# Gallus gallus MAPK3 (Mitogen-activated protein kinase) [A0A3Q3ALB3]

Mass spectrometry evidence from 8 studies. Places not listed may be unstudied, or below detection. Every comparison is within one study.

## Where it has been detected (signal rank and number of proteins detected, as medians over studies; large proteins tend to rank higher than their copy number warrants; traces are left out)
  brain | no. 290 of 6300 (1 study)
  breast muscle | no. 490 of 1300 (1 study)
  chondrogenic micromass culture | no. 1100 of 5900 (1 study)
  embryonic fibroblasts | no. 740 of 2300 (1 study)
  DT40 cells | no. 1000 of 4100 (1 study)
  liver | no. 1400 of 5300 (1 study)
  bursa of Fabricius (Gallus gallus with Reticuloendotheliosis virus) | no. 1500 of 5600 (1 study)
  midbrain | no. 2500 of 5800 (1 study)

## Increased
  chondrogenic micromass cultures from chicken embryonic limb bud chondroprogenitor cells | day 15 vs day 1 of chondrogenic culture | 2.8× (n=3)
  chondrogenic micromass cultures from chicken embryonic limb bud chondroprogenitor cells | day 6 vs day 1 of chondrogenic culture | 1.9× (n=3)